Fbxo22 F-box only protein 22, Mus musculus

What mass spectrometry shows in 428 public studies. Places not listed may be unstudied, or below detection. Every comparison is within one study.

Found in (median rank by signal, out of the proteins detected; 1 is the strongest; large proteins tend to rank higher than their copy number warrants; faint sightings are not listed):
- mIMCD3 cells | rank 870 of 5400 (1 study)
- midbrain | rank 1000 of 5100 (1 study)
- embryo | rank 1400 of 5400 (2 studies, 920 to 1900)
- AML cells | rank 1600 of 5600 (1 study)
- spinal cord neural stem cells | rank 1600 of 5400 (1 study)
- naive CD4+ T cells | rank 1400 of 4200 (2 studies, 1300 to 1500)
- neocortex | rank 1600 of 5100 (1 study)
- peritoneal macrophages | rank 1800 of 6800 (1 study)
- pluripotent stem cells | rank 1900 of 7000 (1 study)
- hepatocytes | rank 1700 of 5400 (4 studies, 810 to 4200)
- gastruloids | rank 1700 of 5000 (1 study)
- nucleus pulposus | rank 1500 of 4300 (1 study)
- activated CD4+ T cells | rank 1600 of 4600 (2 studies, 1500 to 1700)
- spleen B cells | rank 1800 of 5900 (2 studies, 1700 to 2000)
- lens fiber cells | rank 1200 of 2300 (1 study)
- nucleus accumbens | rank 1800 of 5400 (1 study)
- glomeruli | rank 2400 of 9700 (1 study)
- embryonic stem cells | rank 1800 of 4900 (26 studies, middle half 1300 to 2300)
- neuroblastoma tumor | rank 2300 of 8200 (2 studies, 1700 to 2800)
- cerebellum | rank 2000 of 6300 (6 studies, 1800 to 2300)
- cortex | rank 2100 of 6700 (1 study)
- CGR8 cells | rank 2000 of 6000 (1 study)
- cancer-associated fibroblasts | rank 1900 of 5500 (1 study)
- spinal cord macrophages | rank 2400 of 8400 (1 study)
- kidney glomerulus | rank 2400 of 8800 (1 study)
- thymus | rank 2300 of 7800 (3 studies, 2200 to 2500)
- retina | rank 1800 of 4600 (8 studies, middle half 1700 to 2000)
- marginal zone B cells | rank 1900 of 4900 (1 study)
- splenic marginal zone B cells | rank 1900 of 4900 (1 study)
- neural progenitor cells | rank 1800 of 4600 (2 studies, 1400 to 2300)
- iKras PDAC cells | rank 1900 of 5100 (1 study)
- peripheral nerve | rank 1500 of 2900 (1 study)
- alveolar macrophages | rank 1700 of 4000 (1 study)
- lung adenocarcinoma cells | rank 2100 of 5500 (1 study)
- pancreatic islets | rank 2300 of 7200 (4 studies, 2100 to 3300)
- microglia | rank 2200 of 6300 (7 studies, 1400 to 3600)
- lung tumor | rank 2000 of 5000 (2 studies, 1900 to 2000)
- intestinal organoids | rank 2100 of 5300 (2 studies, 1600 to 2500)
- spermatogonia | rank 2400 of 7300 (1 study)
- bone marrow pro/pre-B cells | rank 1800 of 4200 (1 study)
- cortical thymic epithelial cells | rank 1500 of 2900 (1 study)
- bone marrow | rank 2500 of 7600 (2 studies)
- somites | rank 2500 of 7500 (1 study)
- embryo head | rank 2500 of 7400 (1 study)
- retinal progenitor cells | rank 2000 of 4700 (1 study)
- neural retina | rank 2300 of 6200 (2 studies, 2200 to 2400)
- spermatocytes | rank 2400 of 7000 (1 study)
- jejunum | rank 2600 of 7600 (2 studies, 2400 to 2700)
- anterior presomitic mesoderm | rank 2600 of 7500 (1 study)
- head | rank 2200 of 5800 (1 study)
- thalamus | rank 2800 of 8800 (1 study)
- cardiac outflow tract | rank 2300 of 6200 (1 study)
- spleen | rank 2500 of 7000 (10 studies, middle half 2300 to 3000)
- left atrium | rank 2200 of 5300 (2 studies, 2000 to 2300)
- B cells | rank 2500 of 6800 (2 studies, 2000 to 3000)
- kidney | rank 2300 of 5800 (18 studies, middle half 2100 to 2500)
- forebrain excitatory neurons | rank 2100 of 4700 (1 study)
- brainstem | rank 2100 of 5000 (2 studies, 2000 to 2300)
- immortalized macrophages | rank 2100 of 4900 (1 study)
- Th2 cells | rank 2600 of 7200 (1 study)
- glomerular endothelial cells | rank 2000 of 4000 (1 study)
- heart left ventricle | rank 2200 of 5000 (3 studies, 1400 to 3400)
- embryonic cerebral cortex | rank 2400 of 6200 (2 studies, 2200 to 2700)
- inhibitory forebrain neurons | rank 1900 of 3800 (1 study)
- spinal cord | rank 2300 of 5400 (2 studies, 2200 to 2500)
- posterior presomitic mesoderm | rank 2700 of 7400 (1 study)
- glomerulus | rank 2500 of 6100 (3 studies, 1300 to 4200)
- preosteoclasts | rank 2400 of 5600 (1 study)
- peritoneal mast cells | rank 2200 of 4700 (1 study)
- spinal cord stem cell cultures | rank 2200 of 4900 (1 study)
- ovary | rank 2700 of 6900 (2 studies, 2400 to 2900)
- liver | rank 2400 of 5400 (58 studies, middle half 2200 to 2600)
- BV-2 cells | rank 2500 of 6200 (3 studies, 2300 to 3100)
- right atrium | rank 2400 of 5500 (2 studies, 2300 to 2500)
- cortical cultures (Mus musculus with Human alphaherpesvirus 1) | rank 2100 of 4100 (1 study)
- MII oocytes | rank 2400 of 5200 (2 studies, 1500 to 3200)
- subcutaneous white adipose tissue | rank 2600 of 6100 (3 studies, 2000 to 3100)
- lung | rank 2700 of 6600 (11 studies, middle half 2500 to 3200)
- IMG microglial cells | rank 2900 of 7700 (2 studies, 2900 to 3000)
- thoracic aorta | rank 3000 of 7900 (1 study)
- brain | rank 2600 of 5800 (32 studies, middle half 2200 to 3100)
- pancreatic cancer organoids | rank 2400 of 5100 (1 study)
- kidney tubules | rank 2600 of 6100 (2 studies, 1900 to 3300)
- full-grown oocytes | rank 2200 of 4200 (1 study)
- corpus callosum | rank 2400 of 5100 (2 studies, 1900 to 2900)
- cerebral cortex | rank 2600 of 5800 (10 studies, middle half 2300 to 3000)
- bone marrow neutrophils | rank 2100 of 3800 (2 studies, 2000 to 2200)
- lung neutrophils | rank 2200 of 4200 (1 study)
- C2C12 cells | rank 2900 of 7200 (1 study)
- dorsal root ganglion | rank 3200 of 8800 (2 studies)
- colon | rank 3000 of 7500 (5 studies, 2400 to 4400)
- podocytes | rank 2500 of 5500 (2 studies, 2400 to 2600)
- hippocampus | rank 2600 of 5800 (19 studies, middle half 2300 to 3100)
- blood progenitor cells | rank 3100 of 8300 (1 study)
- dentate gyrus granule cell layer | rank 2100 of 3700 (1 study)
- AML12 cells | rank 2200 of 4100 (3 studies, 1200 to 2500)
- stomach | rank 3100 of 7700 (3 studies, 2300 to 3400)
- lens | rank 1900 of 3100 (2 studies, 1900 to 2000)
- pancreatic cancer cells | rank 2900 of 7100 (1 study)
- alveolar type 2 cells | rank 2100 of 3700 (1 study)
- peritoneal exudate cells | rank 2400 of 4700 (1 study)
- blood myeloid cells | rank 2700 of 6000 (1 study)
- muscle satellite cells | rank 1800 of 2700 (1 study)
- immortalized bone marrow-derived macrophages | rank 2800 of 6300 (1 study)
- hippocampal neurons | rank 3000 of 7300 (2 studies, 2200 to 3900)
- large intestine | rank 3100 of 7300 (1 study)
- cortical cultures | rank 2300 of 4200 (1 study)
- visceral adipose tissue | rank 3400 of 8700 (1 study)
- astrocytes | rank 3000 of 6800 (2 studies, 1600 to 4300)
- activated splenocytes | rank 2600 of 5000 (1 study)
- splenic red pulp macrophages | rank 2900 of 6400 (1 study)
- soleus muscle | rank 2600 of 5000 (3 studies, 2200 to 2900)
- oocytes | rank 2200 of 3600 (4 studies, 930 to 2500)
- RAW264.7 cells | rank 2600 of 4900 (1 study)
- cortical neurons | rank 2700 of 5200 (4 studies, 2400 to 4800)
- NIH-3T3 cells | rank 3000 of 6800 (2 studies, 2100 to 3900)
- mesangial cells | rank 2200 of 3500 (1 study)
- mini-oocytes | rank 2900 of 6000 (1 study)
- B16-F10 cells | rank 3200 of 7400 (1 study)
- naive CD8+ T cells | rank 2400 of 4300 (1 study)
- muscle stem cells | rank 2900 of 5900 (2 studies, 2800 to 2900)
- testis | rank 3300 of 7800 (4 studies, 1400 to 4100)
- right ventricle | rank 2600 of 4900 (3 studies, 2400 to 2900)
- subcutaneous adipose tissue | rank 3500 of 8700 (1 study)
- reprogrammed hepatocytes | rank 2400 of 3800 (1 study)
- late 1-cell embryo | rank 2800 of 5200 (2 studies, 2000 to 3500)
- pancreatic epithelial cells | rank 2800 of 5400 (1 study)
- cortical neurons (Mus musculus with West Nile virus) | rank 2700 of 4800 (1 study)
- epididymal white adipose tissue | rank 3000 of 6200 (3 studies, 2200 to 3900)
- Paneth cells | rank 2600 of 4600 (1 study)
- Y1 cells | rank 2300 of 3400 (1 study)
- brain endothelial cells | rank 2900 of 5500 (3 studies, 2500 to 3000)
- late 2-cell embryo | rank 2800 of 5200 (2 studies, 2100 to 3600)
- lineage-negative bone marrow cells | rank 2500 of 4000 (1 study)
- activated B cells | rank 3500 of 7800 (2 studies, 3300 to 3600)
- paw skin | rank 3300 of 6900 (2 studies, 3100 to 3400)
- MH22a cells | rank 3100 of 6300 (1 study)
- B16 cells | rank 3000 of 5600 (1 study)
- gonadal adipose tissue | rank 3200 of 6400 (1 study)
- bEnd.3 cells | rank 2900 of 5300 (2 studies, 2400 to 3400)
- CD8+ T cells | rank 3300 of 6800 (10 studies, middle half 2400 to 3600)
- ileum | rank 3100 of 6100 (1 study)
- cardiomyocytes | rank 3000 of 5800 (2 studies, 2100 to 4000)
- heart | rank 2800 of 4900 (14 studies, middle half 2500 to 3000)
- Ba/F3 cells | rank 3000 of 5300 (2 studies, 2800 to 3200)
- round spermatids | rank 3200 of 6100 (2 studies, 3000 to 3400)
- Paneth cells (Mus musculus with Salmonella enterica) | rank 2800 of 4600 (1 study)
- Hepa 1-6 cells | rank 3200 of 6100 (2 studies, 3000 to 3400)
- skeletal muscle | rank 3300 of 6500 (3 studies, 2300 to 4100)
- gastrocnemius muscle | rank 2700 of 4100 (3 studies, 2300 to 2800)
- adipose tissue | rank 3400 of 6500 (1 study)
- natural killer cells | rank 2800 of 4600 (2 studies, 2500 to 3100)
- MIN6 cells | rank 3800 of 8300 (1 study)
- hypothalamus | rank 3300 of 6300 (5 studies, 2000 to 3700)
- bone marrow monocytes | rank 2700 of 4100 (1 study)
- liver sinusoidal endothelial cells | rank 3400 of 6500 (1 study)
- left ventricle | rank 2900 of 4900 (4 studies, 2400 to 3200)
- cortico-hippocampal neurons | rank 2600 of 3800 (1 study)
- pancreas | rank 3600 of 7400 (2 studies)
- hippocampal CA pyramidal cell layer | rank 2600 of 3800 (1 study)
- brown adipose tissue | rank 3100 of 5400 (4 studies, 2200 to 4200)
- embryonic fibroblasts | rank 3500 of 6800 (13 studies, middle half 3000 to 3900)
- lymph node T cells | rank 3600 of 7000 (1 study)
- diaphragm | rank 3300 of 6100 (1 study)
- small intestine | rank 3300 of 6000 (2 studies, 3000 to 3600)
- sublingual gland | rank 2700 of 3900 (1 study)
- forebrain | rank 3700 of 7600 (1 study)
- proximal colon | rank 3300 of 5900 (1 study)
- bone marrow-derived macrophages | rank 3500 of 6300 (5 studies, 2600 to 4000)
- Pfa1 cells | rank 2800 of 4100 (1 study)
- distal colon | rank 3400 of 6000 (1 study)
- bone marrow inflammatory monocytes | rank 3600 of 6700 (1 study)
- striatum | rank 3500 of 6100 (6 studies, 1000 to 3900)
- liver endothelial cells | rank 2800 of 4100 (1 study)
- colon (Mus musculus with Citrobacter rodentium) | rank 3100 of 4700 (1 study)
- cultured microglia | rank 3700 of 7000 (1 study)
- primary neurons | rank 4300 of 9200 (1 study)
- prefrontal cortex | rank 3400 of 5600 (4 studies, 2700 to 3400)
- fibroblasts | rank 4000 of 7900 (1 study)
- calvaria | rank 3000 of 4600 (1 study)
- ML-1 cells | rank 3800 of 7000 (1 study)
- calvarial osteoblasts | rank 3100 of 4800 (1 study)
- intestine | rank 4100 of 7800 (2 studies, 3500 to 4600)
- sciatic nerve | rank 3900 of 7000 (3 studies, 3600 to 4400)
- CD4+ T cells | rank 4000 of 7100 (5 studies, 2400 to 4100)
- forearm bone | rank 3900 of 6400 (1 study)
- T cells | rank 3800 of 6100 (3 studies, 1700 to 4000)
- N9 microglia | rank 3900 of 6300 (1 study)
- hematopoietic progenitor cells | rank 4000 of 6600 (1 study)
- LM3 cells | rank 3700 of 5800 (1 study)
- MutuDC cells | rank 4000 of 6400 (1 study)
- primary myoblasts | rank 3900 of 6000 (1 study)
- cytotoxic T cells | rank 4100 of 6700 (4 studies, 3700 to 4500)
- gonadal white adipocytes | rank 4600 of 7600 (1 study)
- intestinal epithelial cells | rank 4600 of 7300 (1 study)
- femur | rank 4200 of 6200 (1 study)
- pelvis | rank 4300 of 6100 (1 study)
- mast cells | rank 4400 of 6600 (1 study)
- lung fibroblasts | rank 4800 of 7100 (1 study)

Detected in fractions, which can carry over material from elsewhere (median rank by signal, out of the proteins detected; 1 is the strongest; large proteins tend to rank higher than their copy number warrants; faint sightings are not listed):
- cerebral cortex, cytosol | rank 1300 of 8200 (1 study)
- bone marrow, cytoplasm | rank 1300 of 7300 (1 study)
- stem cells, chromatin | rank 1100 of 4300 (1 study)
- brain microvessels, microvascular fragments | rank 1700 of 9100 (1 study)
- hippocampus, cytosol | rank 1800 of 7800 (1 study)

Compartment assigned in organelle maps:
- cytosol | E14TG2a cells
- cytoplasm | liver

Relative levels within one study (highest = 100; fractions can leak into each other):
- left atrium 100, right atrium 78, right ventricle 62, left ventricle 41
- microglia 100, BV-2 cells 38, cultured microglia 13
- brain 100, kidney 89, spleen 80, heart 79, down to skeletal muscle 38
- dorsal spinal cord 100, dorsal root ganglion 81, paw skin 69, sciatic nerve 43
- fractions of neural stem cells: cytosol 100, whole 45, nucleus 7
- cerebellum 100, olfactory bulb 63, septum 61, striatum 61, down to frontal cortex 47

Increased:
- day 3 vs day 0 of reprogramming, CYLD-deficient [mouse embryonic fibroblasts and early iPSC colonies during reprogramming with Yamanaka factors]: 3-fold (n=3)
- CHIR99021 only (PD0325901 withdrawn) for 1 day vs 2iL [mouse E14Tg2a embryonic stem cells]: 1.5-fold (n=3)
- Rbm20 R636Q knock-in vs wild type [NP-40 soluble fraction of left ventricles of 14-17 week old mice]: 1.4-fold (n=6)
- extracellular Kdo2-lipid A (1 ng/mL, 24 h) vs untreated [immortalized bone-marrow-derived macrophages from mice]: 2.2-fold (n=3)
- transfected Kdo2-lipid A (1 ng/mL, 24 h) vs untreated [immortalized bone-marrow-derived macrophages from mice]: 2.4-fold (n=3)
- differentiated enterocyte-like state (Wnt inhibition with IWP-2) vs crypt-like state (Wnt stimulation with CHIR99021) [mini-gut organoids grown from mouse Lgr5+ intestinal stem cells in Matrigel]: 1.7-fold (n=3)
- differentiated (Wnt inhibition, IWP-2) vs crypt-like (Wnt stimulation, CHIR99021) [mini-gut organoids grown in Matrigel from mouse Lgr5+ intestinal stem cells]: 1.7-fold (n=3)
- Coxiella burnetii infection vs uninfected [extracellular vesicles from J774 mouse macrophage cultures]: 1.5-fold
- hepatocyte-specific Atg7 knockout vs control [cytoplasmic fraction of livers from 3-month-old C57BL/6 mice]: 1.5-fold
- old (24 months) vs young (3 months) [whole lung of C57BL/6 mice]: quantified only in old (n=4)
- 450 mOsm/l medium vs 350 mOsm/l control, both at 37 °C [quiescent primary lung fibroblasts from mice, grown to confluence in culture]: 1.5-fold (n=2)
- siRNA knockdown vs negative control siRNA [cultured NG2-positive pericytes from mouse skin]: 2.1-fold (n=3)
- Mov10l1 conditional knockout vs littermate control [testes of adult mice]: 1.6-fold (n=5)

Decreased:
- LPS + IL-4 stimulation vs naive [primary B cells from mouse lymph nodes, activated in culture]: 3.7-fold (n=3)
- activated vs naive [primary B cells from mouse lymph nodes]: 1.7-fold (n=3)
- LPS and IL-4 (24 h) vs naive [CD19+ B cells sorted from lymph nodes of adult C57BL/6 mice]: 2.4-fold (n=3)
- anti-CD40 (40 h) vs naive [B cells purified from lymph nodes of adult C57BL/6 mice]: 3.7-fold (n=3)
- anti-CD40 + IL-4 (40 h) vs naive [B cells purified from lymph nodes of adult C57BL/6 mice]: 3.9-fold (n=3)
- anti-IgM (40 h) vs naive [B cells purified from lymph nodes of adult C57BL/6 mice]: 3-fold (n=3)
- anti-IgM + anti-CD40 (40 h) vs naive [B cells purified from lymph nodes of adult C57BL/6 mice]: 2.6-fold (n=3); this study has 2 more such comparisons
- leukemia with homozygous mutant IL7R vs control pro/pre-B cells [sorted CD45-intermediate B220-intermediate IgM-negative pro- and pre-B cell precursors from bone marrow of mice]: 1.7-fold (n=3)
- 4 weeks vs 1 week of age [brain of C57BL/6J mice]: 1.5-fold (n=9)
- CD3/CD28 activation for 48 h vs non-stimulated, empty vector [primary CD4+ T cells from mice transduced with an empty vector]: 1.7-fold (n=4)
- CD3/CD28 stimulation for 48 h vs not stimulated, Foxk1 knockout [CD8+ T cells from wild-type mice]: 1.7-fold (n=4)
- CYLD-deficient vs wild-type, day 3 of reprogramming [mouse embryonic fibroblasts and early iPSC colonies during reprogramming with Yamanaka factors]: 1.9-fold (n=3)
- CYLD-deficient vs wild-type, day 4 of reprogramming [mouse embryonic fibroblasts and early iPSC colonies during reprogramming with Yamanaka factors]: 1.9-fold (n=3)
- 96 h vs 0 h [mouse embryonic stem cell-derived gastruloids]: 1.7-fold (n=3)
- 120 h vs 0 h [mouse embryonic stem cell-derived gastruloids]: 1.7-fold (n=3)
- 6-AN/Cys@ZIF-8 (24 h) vs untreated [mouse Hepa1-6 hepatoma cells]: 1.6-fold (n=4)
- Apc/Smad4 intestinal cancer cachexia vs wild-type littermates, females [liver of C57BL/6N-background mice]: 2-fold (n=2)
- low arginine vs normal arginine medium, both with DMSO [mouse MBEC4 brain microvascular endothelial cells]: 1.9-fold (n=3)
- low arginine vs normal arginine medium, both with GCN2iB [mouse MBEC4 brain microvascular endothelial cells]: 2-fold (n=3)

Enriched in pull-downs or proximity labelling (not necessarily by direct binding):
- 10 µM sterculic acid vs vehicle, no LPS [streptavidin pull-downs of biotin-tetrazine clicked proteins from mouse DC2.4 dendritic cells]: 2.1-fold (n=3)
- 10 µM sterculic acid vs vehicle, both after 100 ng/mL LPS for 24 h [streptavidin pull-downs of biotin-tetrazine clicked proteins from mouse DC2.4 dendritic cells]: 2.1-fold (n=3)

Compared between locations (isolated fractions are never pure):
- brain capillary fraction vs whole brain lysate [Mus musculus]: 2.4-fold lower (n=4)
- isolated brain endothelial cells vs full brain tissue [Mus musculus]: 1.7-fold higher (n=4)
- cerebellum vs frontal cortex [Mus musculus]: 1.9-fold higher (n=8)
- cTECs vs mTECs [Mus musculus]: 1.4-fold higher (n=3)
- BFP-positive vs reporter-negative cells [FACS-sorted cells from mouse embryonic stem cell-derived gastruloids]: 1.7-fold higher (n=3)
- left atrium vs left ventricle [heart tissue of mice]: 2.4-fold higher (n=3)
- Lgr5-high cells vs Lgr5-low cells [Mus musculus]: 1.5-fold higher (n=12)
- nucleus vs whole cell input [mouse neural stem cells]: 6.8-fold lower (n=4)
- nucleus vs cytosol [mouse neural stem cells]: 15-fold lower (n=4)
- pDC vs cDC1 [Mus musculus]: 1.6-fold higher (n=4)
- podocytes vs endothelial cells [Mus musculus]: 1.7-fold lower (n=5)